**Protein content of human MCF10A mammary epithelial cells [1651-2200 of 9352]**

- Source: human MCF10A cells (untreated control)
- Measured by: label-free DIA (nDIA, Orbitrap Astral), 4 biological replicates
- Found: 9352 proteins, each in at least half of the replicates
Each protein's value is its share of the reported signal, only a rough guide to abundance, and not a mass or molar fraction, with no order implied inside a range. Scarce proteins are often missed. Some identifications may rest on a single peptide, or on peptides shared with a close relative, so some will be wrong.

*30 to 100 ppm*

- AAAS
- AARSD1
- AASDHPPT
- ABCD3
- ABCF2
- ABHD10
- ABHD14B
- ACAA1
- ACBD3
- ACSF2
- ACSL4
- ACTL6B
- ACY1
- ADD2
- ADISSP
- ADPRS
- AGFG1
- AGK
- AKR1B10
- AKR1C3
- AKR7A2
- ALDH1L1
- AMPD2
- ANK3
- AP3S1
- APOO
- ARHGDIB
- ARHGEF2
- ARL2
- ARL6IP4
- ARL8B
- ARMC1
- ARMC10
- ARPC1A
- ARPP19
- ATAD3B
- ATG3
- ATP2B4
- ATP5F1E/ATP5F1EP2
- ATP6V0A1
- ATP6V1G2
- ATP6V1H
- B2M
- BAG3
- BAIAP2
- BCL2L1
- BCS1L
- BOP1
- BROX
- BYSL
- C11orf98
- CAMK2D
- CAMK2G
- CARM1
- CASK
- CASP3
- CCAR1
- CCDC6
- CD47
- CD99
- CDC5L
- CDIPT
- CDK9
- CERS2
- CFAP46
- CFAP77
- CHCHD2
- CHMP1A
- CHMP1B
- CHMP3
- CHORDC1
- CIAPIN1
- CISD2
- CLASP1
- CLDN4
- CLNS1A
- CLUH
- CMAS
- CMSS1
- CNOT1
- COA6
- COASY
- COPS3
- COX6A1
- CPSF1
- CPSF7
- CPT1A
- CREB1
- CSDE1
- CSK
- CSNK1A1
- CSTA
- CSTF2
- CSTF2T
- CTNNA2
- CTPS2
- CUL3
- CUTA
- CZIB
- DBT
- DCTD
- DCTN1
- DCTN3
- DCXR
- DDAH1
- DDB2
- DDRGK1
- DDX18
- DDX19A
- DDX23
- DDX47
- DECR2
- DNAAF5
- DPP9
- DRG2
- DST
- DUSP3
- ECPAS
- EDC4
- EEA1
- EEF1A2
- EIF2B2
- EIF2B3
- EIF2B4
- EIF4G3
- ELAC2
- ELMO3
- ELP1
- EMG1
- EML4
- EPCAM
- EPHA2
- EPS15
- EPS15L1
- ERLIN1
- ESYT2
- EXOSC3
- EXOSC9
- FAH
- FAHD1
- FAM83H
- FAM98B
- FAR1
- FDXR
- FERMT1
- FGFBP1
- FIS1
- FLAD1
- FLOT1
- FLOT2
- FNTA
- FXR1
- GADD45GIP1
- GALE
- GAPVD1
- GATD3
- GET4
- GFPT2
- GHITM
- GLB1
- GLG1
- GLTP
- GMFB
- GMPR2
- GNA11
- GNAS
- GNL1
- GORASP2
- GPX8
- GRSF1
- GSDMD
- GTF2F1
- GYS1
- HAGH
- HARS2
- HDAC2
- HDDC2
- HDHD5
- HEXA
- HGS
- HIGD1A
- HINT2
- HK2
- HMGCS2
- HMOX2
- HNRNPH2
- HRAS
- HSPA14
- HYPK
- IK
- IKBIP
- IMP4
- INTS11
- IRF2BP2
- IRF6
- ITGAV
- ITPR3
- IVD
- JTB
- KIF13B
- KIF2A
- KLC1
- KPNA2
- KRT13
- KRT85
- KYNU
- L1TD1
- LAMB1
- LNPEP
- LOC102724159
- LPP
- LRBA
- LRRC40
- LRRFIP1
- LSM6
- LUC7L3
- LYPLA2
- LYRM7
- MACROH2A2
- MAD2L1
- MAK16
- MAOA
- MAPK14
- MAVS
- MCCC2
- MCFD2
- MCM5
- MEMO1
- METAP1
- METTL26
- MIX23
- MKI67
- MKKS
- MMAB
- MMUT
- MOB1B
- MOV10
- MPZL2
- MRE11
- MRPL1
- MRPL15
- MRPL16
- MRPL17
- MRPL18
- MRPL24
- MRPL3
- MRPL33
- MRPL37
- MRPL38
- MRPL39
- MRPL40
- MRPL41
- MRPL46
- MRPL47
- MRPL49
- MRPL50
- MRPL9
- MRPS14
- MRPS16
- MRPS25
- MRPS28
- MRPS9
- MRRF
- MSI2
- MTHFD1L
- MTOR
- MTREX
- MVD
- MVK
- MYG1
- MYH14
- MYO1F
- NAA10
- NAA25
- NAPG
- NCBP2
- NCEH1
- NCK1
- NCLN
- NDRG1
- NDRG3
- NDUFA7
- NDUFAB1
- NDUFB11
- NDUFB3
- NDUFB9
- NDUFC2
- NDUFS4
- NDUFS5
- NDUFS6
- NDUFS7
- NEDD4L
- NEK7
- NELFB
- NENF
- NFU1
- NHP2
- NIFK
- NIP7
- NIPSNAP2
- NME3
- NMT2
- NOB1
- NOL7
- NPLOC4
- NTMT1
- NUCB1
- NUCKS1
- NUDCD2
- NUP133
- NUP153
- NUP205
- NUP214
- NUP50
- NUP62
- NUP85
- NUP88
- NUP98
- OCIAD2
- ODF2L
- OGFR
- OSBPL9
- OXA1L
- OXCT1
- P4HA1
- PAIP1
- PARP4
- PCBD1
- PCCB
- PCK2
- PCYOX1
- PCYT1B
- PDCD11
- PDE12
- PDHX
- PDLIM7
- PDPR
- PEF1
- PELP1
- PEX11B
- PFAS
- PGP
- PHPT1
- PICALM
- PIN1
- PITRM1
- PLOD1
- PML
- PNPO
- POLDIP3
- POLR1D
- POLR2B
- POLR2E
- POLR2H
- POLR2L
- PON2
- POP1
- POR
- PPIF
- PPP1R10
- PPP1R14B
- PPP1R7
- PPP1R9A
- PPP2R5C
- PPP3CB
- PPP4C
- PPP4R1
- PPP6C
- PPT1
- PRKAA1
- PRKACB
- PRKAG2
- PRKAR2B
- PRKRA
- PRPF3
- PRPF31
- PRPF38B
- PRPF4
- PRPS1
- PSMB8
- PTCD3
- PTGES2
- PTK2
- PTPN12
- PTRH2
- PTRHD1
- PUS1
- PYCR1
- PYM1
- QKI
- RAB21
- RAB27B
- RAB3GAP1
- RAB3GAP2
- RAB8B
- RABIF
- RABL6
- RAC2
- RAE1
- RALB
- RANBP2
- RANBP3
- RAP1GDS1
- RBM10
- RBM3
- RBM4
- RBM4B
- RCN2
- RETSAT
- RFC2
- RFC4
- RGPD8
- RHOT2
- RIDA
- RIN1
- RPA3
- RPL22L1
- RPL7L1
- RPRD1B
- RPS29
- RRAS
- RRAS2
- RRM2
- RRP1
- RRP15
- RRP1B
- RRP9
- RTF1
- RUFY1
- S100A2
- SAE1
- SARG
- SCD
- SCFD1
- SCO1
- SCRIB
- SDHD
- SEC13
- SEC14L2
- SEC24D
- SEC61A2
- SEC61B
- SEC63
- SERPINB13
- SF3A2
- SFXN3
- SH3GL1
- SH3GLB1
- SH3PXD2B
- SLC25A10
- SLC25A12
- SLC25A4
- SLC35B2
- SMARCA4
- SMARCA5
- SMARCB1
- SMARCC1
- SMC1A
- SMC3
- SMC4
- SMNDC1
- SMS
- SMU1
- SNW1
- SNX27
- SNX9
- SON
- SORBS3
- SPR
- SPRYD4
- SQSTM1
- SRC
- SRRM1
- SRSF11
- STK39
- STT3B
- STUB1
- STX12
- STX7
- STXBP3
- SYNE1
- TACO1
- TAPBP
- TAX1BP3
- TBCD
- TBCE
- TBL3
- TCEA1
- TCERG1
- THOC2
- THOP1
- TIA1
- TIGAR
- TJP1
- TJP2
- TM9SF4
- TMED7
- TMEM104
- TMEM205
- TMEM258
- TMEM97
- TMX2
- TNPO3
- TNS1
- TOMM34
- TOMM5
- TOMM6
- TOR1AIP2
- TPP1
- TPP2
- TRAPPC3
- TRIR
- TRMT112
- TRMT5
- TSFM
- TSG101
- TSNAX
- TUBG1
- TXLNA
- UBE2O
- UBE2V2
- UBLCP1
- UBXN1
- UCK2
- UFC1
- UGT1A8
- UNC45A
- UPP1
- UQCRFS1
- URM1
- UROD
- USP7
- UTP14A
- UTP18
- VAPB
- VPS26B
- WASHC5
- WBP11
- WDR12
- WDR18
- WNK3
- XPO7
- XPOT
- XRCC1
- YARS2
- YIF1A
- ZC3H11A
- ZC3H15
- ZC3HAV1
- ZMPSTE24